# Proteins of the brain membrane fraction from young female mice carrying human APOE3 (1 to 132 of 3452)

Female mice carrying human APOE3, the reference isoform for Alzheimer's disease risk, in place of mouse Apoe were studied at 3 months of age. After saline perfusion, one brain hemisphere was homogenized and the pelleted membrane fraction was separated from the soluble cytosol by centrifugation. The mice had received heavy water for turnover measurements, and abundance was taken from the earliest labelling time points.

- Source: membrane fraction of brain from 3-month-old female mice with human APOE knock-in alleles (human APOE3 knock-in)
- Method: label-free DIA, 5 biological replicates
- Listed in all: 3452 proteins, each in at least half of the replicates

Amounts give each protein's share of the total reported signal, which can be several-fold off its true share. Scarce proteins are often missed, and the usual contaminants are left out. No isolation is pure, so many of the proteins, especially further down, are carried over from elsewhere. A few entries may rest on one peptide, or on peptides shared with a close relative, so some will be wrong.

| Rank | Gene name | Name | Abundance (ppm) | Seen in | Known location |
| --- | --- | --- | --- | --- | --- |
| 1 | H4c1 | Histone H4 | 27000 | 5/5 | nucleus and chromosome |
| 2 | Mbp | Myelin basic protein | 27000 | 5/5 | myelin membrane and cytoplasm |
| 3 | H2bc7 | Histone H2B type 1-F/J/L | 26000 | 5/5 | nucleus and chromosome |
| 4 | H2ac4 | Histone H2A type 1-B | 23000 | 5/5 | nucleus and chromosome |
| 5 | Plp1 | Myelin proteolipid protein | 23000 | 5/5 | cell membrane and myelin membrane |
| 6 | Atp1a3 | Sodium/potassium-transporting ATPase subunit alpha-3 | 21000 | 5/5 | cell membrane |
| 7 | Tubb4a | Tubulin beta-4A chain | 18000 | 5/5 | cytoplasm and cytoskeleton |
| 8 | Tubb3 | Tubulin beta-3 chain | 16000 | 5/5 | cytoplasm and cytoskeleton |
| 9 | Actg1 | Actin, cytoplasmic 2 | 15000 | 5/5 | cytoplasm and cytoskeleton |
| 10 | Atp5f1a | ATP synthase F(1) complex subunit alpha, mitochondrial | 13000 | 5/5 | mitochondrion and cell membrane |
| 11 | Tuba3a | Tubulin alpha-3 chain | 12000 | 5/5 | cytoplasm and cytoskeleton |
| 12 | Atp5f1b | ATP synthase F(1) complex catalytic subunit beta, mitochondrial | 11000 | 5/5 | mitochondrion |
| 13 | Camk2a | Calcium/calmodulin-dependent protein kinase type II subunit alpha | 9200 | 5/5 | cytoplasm and synapse |
| 14 | Atp1b1 | Sodium/potassium-transporting ATPase subunit beta-1 | 9100 | 5/5 | cell membrane and apical cell membrane |
| 15 | Slc25a4 | ADP/ATP translocase 1 | 8200 | 5/5 | mitochondrion and membrane |
| 16 | Mtco2 | Cytochrome c oxidase subunit 2 | 8200 | 5/5 | mitochondrion |
| 17 | Tuba1c | Tubulin alpha-1C chain | 6900 | 3/5 | cytoplasm and cytoskeleton |
| 18 | Tubb5 | Tubulin beta-5 chain | 6800 | 5/5 | cytoplasm and cytoskeleton |
| 19 | Slc25a3 | Solute carrier family 25 member 3 | 6700 | 5/5 | mitochondrion |
| 20 | Cnp | 2',3'-cyclic-nucleotide 3'-phosphodiesterase | 6100 | 5/5 | membrane and melanosome |
| 21 | Slc25a5 | ADP/ATP translocase 2 | 5900 | 5/5 | mitochondrion and membrane |
| 22 | Gnao1 | Guanine nucleotide-binding protein G(o) subunit alpha | 5800 | 5/5 | cell membrane and membrane |
| 23 | Gapdh | Glyceraldehyde-3-phosphate dehydrogenase | 5800 | 5/5 | cytoplasm and cytosol |
| 24 | H1-4 | Histone H1.4 | 5400 | 5/5 | nucleus and chromosome |
| 25 | Atp1a1 | Sodium/potassium-transporting ATPase subunit alpha-1 | 5400 | 5/5 | cell membrane and basolateral cell membrane |
| 26 | Mdh2 | Malate dehydrogenase, mitochondrial | 5200 | 5/5 | mitochondrion |
| 27 | Calm1 | Calmodulin-1 | 5100 | 5/5 | cytoplasm and cytoskeleton |
| 28 | Tuba4a | Tubulin alpha-4A chain | 4800 | 5/5 | cytoplasm and cytoskeleton |
| 29 | Stxbp1 | Syntaxin-binding protein 1 | 4700 | 5/5 | cytoplasm and cytosol |
| 30 | Nefl | Neurofilament light polypeptide | 4700 | 5/5 | cell projection and axon |
| 31 | Tuba1a | Tubulin alpha-1A chain | 4500 | 3/5 | cytoplasm and cytoskeleton |
| 32 | Vdac1 | Non-selective voltage-gated ion channel VDAC1 | 4500 | 5/5 | mitochondrion and cell membrane |
| 33 | Thy1 | Thy-1 membrane glycoprotein | 4300 | 5/5 | cell membrane |
| 34 | Slc1a2 | Excitatory amino acid transporter 2 | 4100 | 5/5 | cell membrane |
| 35 | Tubb2a | Tubulin beta-2A chain | 3800 | 5/5 | cytoplasm and cytoskeleton |
| 36 | Cox5a | Cytochrome c oxidase subunit 5A, mitochondrial | 3800 | 5/5 | mitochondrion |
| 37 | Syp | Synaptophysin | 3600 | 5/5 | cytoplasmic vesicle and secretory vesicle |
| 38 | Hspa8 | Heat shock cognate 71 kDa protein | 3500 | 5/5 | cytoplasm and melanosome |
| 39 | Cox4i1 | Cytochrome c oxidase subunit 4 isoform 1, mitochondrial | 3300 | 5/5 | mitochondrion |
| 40 | Atp5po | ATP synthase peripheral stalk subunit OSCP, mitochondrial | 3300 | 5/5 | mitochondrion |
| 41 | Nefm | Neurofilament medium polypeptide | 3200 | 5/5 | cytoplasm and cytoskeleton |
| 42 | Eef1a2 | Elongation factor 1-alpha 2 | 3200 | 5/5 | endoplasmic reticulum |
| 43 | Mog | Myelin-oligodendrocyte glycoprotein | 3100 | 5/5 | membrane |
| 44 | Rab3a | Ras-related protein Rab-3A | 3100 | 5/5 | cytoplasm and cytosol |
| 45 | Ckb | Creatine kinase B-type | 3000 | 5/5 | cytoplasm and cytosol |
| 46 | Atp5mf | ATP synthase F(0) complex subunit f, mitochondrial | 3000 | 5/5 | mitochondrion |
| 47 | Vdac3 | Non-selective voltage-gated ion channel VDAC3 | 3000 | 5/5 | mitochondrion and membrane |
| 48 | Stx1b | Syntaxin-1B | 3000 | 5/5 | membrane |
| 49 | Ppia | Peptidyl-prolyl cis-trans isomerase A | 2900 | 5/5 | cytoplasm and secreted |
| 50 | Syngr1 | Synaptogyrin-1 | 2900 | 5/5 | cytoplasmic vesicle and secretory vesicle |
| 51 | H1-2 | Histone H1.2 | 2900 | 3/5 | nucleus and chromosome |
| 52 | Ndufa4 | Cytochrome c oxidase subunit NDUFA4 | 2800 | 5/5 | mitochondrion |
| 53 | Ina | Alpha-internexin | 2800 | 5/5 |  |
| 54 | Tubb6 | Tubulin beta-6 chain | 2700 | 5/5 | cytoplasm and cytoskeleton |
| 55 | Ywhae | 14-3-3 protein epsilon | 2600 | 5/5 | nucleus and cytoplasm |
| 56 | Acta1 | Actin, alpha skeletal muscle | 2600 | 5/5 | cytoplasm and cytoskeleton |
| 57 | Syt1 | Synaptotagmin-1 | 2600 | 5/5 | cytoplasmic vesicle and secretory vesicle membrane |
| 58 | Dnm1 | Dynamin-1 | 2600 | 5/5 | cell membrane and membrane |
| 59 | Vsnl1 | Visinin-like protein 1 | 2600 | 5/5 |  |
| 60 | Ywhaz | 14-3-3 protein zeta/delta | 2500 | 5/5 | cytoplasm and melanosome |
| 61 | Vdac2 | Non-selective voltage-gated ion channel VDAC2 | 2500 | 5/5 | mitochondrion and membrane |
| 62 | Syn1 | Synapsin-1 | 2500 | 5/5 | synapse and Golgi |
| 63 | Hnrnpa2b1 | Heterogeneous nuclear ribonucleoproteins A2/B1 | 2500 | 5/5 | nucleus and nucleoplasm |
| 64 | Gnb1 | Guanine nucleotide-binding protein G(I)/G(S)/G(T) subunit beta-1 | 2400 | 5/5 |  |
| 65 | Atp1a2 | Sodium/potassium-transporting ATPase subunit alpha-2 | 2300 | 5/5 | membrane and cell membrane |
| 66 | Uqcrc1 | Cytochrome b-c1 complex subunit 1, mitochondrial | 2200 | 5/5 | mitochondrion |
| 67 | Got2 | Aspartate aminotransferase, mitochondrial | 2200 | 5/5 | mitochondrion and cell membrane |
| 68 | Anxa11 | Annexin A11 | 2200 | 5/5 | cytoplasm and melanosome |
| 69 | Aldoa | Fructose-bisphosphate aldolase A | 2100 | 5/5 | cytoplasm and myofibril |
| 70 | Gpm6a | Neuronal membrane glycoprotein M6-a | 2100 | 5/5 | cell membrane and cell projection |
| 71 | Cltc | Clathrin heavy chain 1 | 2100 | 5/5 | cytoplasmic vesicle membrane and membrane |
| 72 | Mdh1 | Malate dehydrogenase, cytoplasmic | 2100 | 5/5 | cytoplasm and cytosol |
| 73 | Hk1 | Hexokinase-1 | 2100 | 5/5 | mitochondrion and cytoplasm |
| 74 | H1-5 | Histone H1.5 | 2100 | 5/5 | nucleus and chromosome |
| 75 | Atp5mg | ATP synthase F(0) complex subunit g, mitochondrial | 2000 | 5/5 | mitochondrion |
| 76 | Cs | Citrate synthase, mitochondrial | 2000 | 5/5 | mitochondrion |
| 77 | Syngr3 | Synaptogyrin-3 | 2000 | 5/5 | cytoplasmic vesicle and secretory vesicle |
| 78 | Dpysl2 | Dihydropyrimidinase-related protein 2 | 2000 | 5/5 | cytoplasm and cytosol |
| 79 | Slc1a3 | Excitatory amino acid transporter 1 | 2000 | 5/5 | cell membrane |
| 80 | Tubb4b | Tubulin beta-4B chain | 2000 | 5/5 | cytoplasm and cytoskeleton |
| 81 | Sptan1 | Spectrin alpha chain, non-erythrocytic 1 | 2000 | 5/5 | cytoplasm and cytoskeleton |
| 82 | Nsf | Vesicle-fusing ATPase | 1900 | 5/5 | cytoplasm |
| 83 | Cox5b | Cytochrome c oxidase subunit 5B, mitochondrial | 1900 | 5/5 | mitochondrion |
| 84 | Snap25 | Synaptosomal-associated protein 25 | 1900 | 5/5 | cytoplasm and perinuclear region |
| 85 | Cyc1 | Cytochrome c1, heme protein, mitochondrial | 1900 | 5/5 | mitochondrion |
| 86 | Aco2 | Aconitate hydratase, mitochondrial | 1900 | 5/5 | mitochondrion |
| 87 | Cntn1 | Contactin-1 | 1800 | 5/5 | cell membrane |
| 88 | Rac1 | Ras-related C3 botulinum toxin substrate 1 | 1800 | 5/5 | cell membrane and melanosome |
| 89 | Ncam1 | Neural cell adhesion molecule 1 | 1800 | 5/5 | cell membrane |
| 90 | Atp5pb | ATP synthase peripheral stalk subunit b, mitochondrial | 1800 | 5/5 | mitochondrion |
| 91 | Hspe1 | 10 kDa heat shock protein, mitochondrial | 1800 | 5/5 | mitochondrion |
| 92 | Atp6v1b2 | V-type proton ATPase subunit B, brain isoform | 1800 | 5/5 | apical cell membrane and melanosome |
| 93 | Rab3b | Ras-related protein Rab-3B | 1800 | 5/5 | cell membrane and Golgi |
| 94 | Hspa1l | Heat shock 70 kDa protein 1-like | 1700 | 5/5 |  |
| 95 | Ckmt1 | Creatine kinase U-type, mitochondrial | 1700 | 5/5 | mitochondrion |
| 96 | Uqcrc2 | Cytochrome b-c1 complex subunit 2, mitochondrial | 1700 | 5/5 | mitochondrion |
| 97 | Atp6v1a | V-type proton ATPase catalytic subunit A | 1700 | 5/5 | cytoplasm and cytosol |
| 98 | Mag | Myelin-associated glycoprotein | 1600 | 5/5 | cell membrane and membrane raft |
| 99 | Atp6v0d1 | V-type proton ATPase subunit d 1 | 1600 | 5/5 | membrane and lysosome |
| 100 | Ndufs1 | NADH-ubiquinone oxidoreductase 75 kDa subunit, mitochondrial | 1600 | 5/5 | mitochondrion |
| 101 | Ap2m1 | AP-2 complex subunit mu | 1600 | 5/5 | cell membrane and membrane |
| 102 | Gfap | Glial fibrillary acidic protein | 1600 | 5/5 | cytoplasm |
| 103 | Hpca | Neuron-specific calcium-binding protein hippocalcin | 1600 | 5/5 | cytoplasm and cytosol |
| 104 | Sirt2 | NAD-dependent protein deacetylase sirtuin-2 | 1600 | 5/5 | nucleus and cytoplasm |
| 105 | Pdha1 | Pyruvate dehydrogenase E1 component subunit alpha, somatic form, mitochondrial | 1500 | 5/5 | mitochondrion |
| 106 | Atp6v0a1 | V-type proton ATPase 116 kDa subunit a 1 | 1500 | 5/5 | cytoplasmic vesicle and clathrin-coated vesicle membrane |
| 107 | Rtn3 | Reticulon-3 | 1500 | 5/5 | endoplasmic reticulum and Golgi |
| 108 | Slc6a11 | Sodium- and chloride-dependent GABA transporter 3 | 1500 | 5/5 | cell membrane |
| 109 | Prdx5 | Peroxiredoxin-5, mitochondrial | 1500 | 5/5 | mitochondrion and cytoplasm |
| 110 | Gpm6b | Neuronal membrane glycoprotein M6-b | 1500 | 5/5 | membrane and cell membrane |
| 111 | Slc25a11 | Mitochondrial 2-oxoglutarate/malate carrier protein | 1500 | 5/5 | mitochondrion |
| 112 | Gnai1 | Guanine nucleotide-binding protein G(i) subunit alpha-1 | 1500 | 5/5 | nucleus and cytoplasm |
| 113 | Syn2 | Synapsin-2 | 1500 | 5/5 | synapse |
| 114 | Cox6b1 | Cytochrome c oxidase subunit 6B1 | 1500 | 5/5 | mitochondrion |
| 115 | Immt | MICOS complex subunit Mic60 | 1400 | 5/5 | mitochondrion |
| 116 | Slc25a12 | Electrogenic aspartate/glutamate antiporter SLC25A12, mitochondrial | 1400 | 5/5 | mitochondrion |
| 117 | Basp1 | Brain acid soluble protein 1 | 1400 | 5/5 | cell membrane and cell projection |
| 118 | Sptbn1 | Spectrin beta chain, non-erythrocytic 1 | 1400 | 5/5 | cytoplasm and cytoskeleton |
| 119 | Ppp3ca | Protein phosphatase 3 catalytic subunit alpha | 1400 | 5/5 | cytoplasm and cell membrane |
| 120 | Hsp90ab1 | Heat shock protein HSP 90-beta | 1400 | 5/5 | cytoplasm and melanosome |
| 121 | Dlst | Dihydrolipoyllysine-residue succinyltransferase component of 2-oxoglutarate dehydrogenase complex, mitochondrial | 1400 | 5/5 | mitochondrion and nucleus |
| 122 | Ndufv2 | NADH dehydrogenase [ubiquinone] flavoprotein 2, mitochondrial | 1400 | 5/5 | mitochondrion |
| 123 | Atp6v1e1 | V-type proton ATPase subunit E 1 | 1400 | 5/5 | apical cell membrane and cytoplasmic vesicle |
| 124 | Atp5f1c | ATP synthase F(1) complex subunit gamma, mitochondrial | 1400 | 5/5 | mitochondrion |
| 125 | Atp5pd | ATP synthase peripheral stalk subunit d, mitochondrial | 1400 | 5/5 | mitochondrion |
| 126 | Pdhb | Pyruvate dehydrogenase E1 component subunit beta, mitochondrial | 1400 | 5/5 | mitochondrion |
| 127 | Atp1b2 | Sodium/potassium-transporting ATPase subunit beta-2 | 1300 | 5/5 | cell membrane |
| 128 | Actbl2 | Beta-actin-like protein 2 | 1300 | 5/5 | cytoplasm and cytoskeleton |
| 129 | Pkm | Pyruvate kinase PKM | 1300 | 5/5 | cytoplasm and nucleus |
| 130 | Ywhag | 14-3-3 protein gamma | 1300 | 5/5 | cytoplasm and cytosol |
| 131 | Hspd1 | 60 kDa heat shock protein, mitochondrial | 1300 | 5/5 | mitochondrion |
| 132 | Nptn | Neuroplastin | 1300 | 5/5 | cell membrane and postsynaptic density |

Histones, the myelin proteins Mbp and Plp1, and the neuronal sodium/potassium-ATPase alpha-3 subunit lead the list, with mitochondrial ATP synthase and ADP/ATP translocases close behind. Other myelin proteins (Cnp, Mog) and synaptic membrane proteins such as synaptophysin, syntaxin-1B and Stxbp1 are also prominent; the histones indicate that nuclei pellet with the membranes.